## 3-hydroxybutyryl-CoA dehydrogenase (BP0217) in Bordetella pertussis

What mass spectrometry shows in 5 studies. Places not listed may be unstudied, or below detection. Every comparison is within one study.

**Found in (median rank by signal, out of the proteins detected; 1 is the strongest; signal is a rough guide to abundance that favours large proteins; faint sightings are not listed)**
cultured cells | rank 560 of 1500 (4 studies, 280 to 660)

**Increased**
Bordetella pertussis Tohama I cells from batch bioreactor cultures in chemically defined Stainer-Scholte-derived medium; 18 h 45 min vs 12 h of batch culture: 1.5-fold (n=3)
Bordetella pertussis Tohama I cells grown in Stainer-Scholte medium; 50 mM MgSO4 modulating conditions vs non-modulating conditions, in wild type: 1.9-fold (n=5)

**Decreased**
Bordetella pertussis Tohama I cultured in Steiner-Scholte medium; hfq deletion vs wild type, both in iron-replete medium: 4.9-fold (n=4)
Bordetella pertussis Tohama I cultured in Steiner-Scholte medium; hfq deletion vs wild type, both in iron-depleted medium: quantified only in WT iron-depleted (n=4)
Bordetella pertussis Tohama I cultured in Steiner-Scholte medium; iron-depleted vs iron-replete medium, wild type: 1.5-fold (n=4)
Bordetella pertussis Tohama I cultured in Steiner-Scholte medium; iron-depleted vs iron-replete medium, hfq mutant: quantified only in hfq mutant iron-replete (n=4)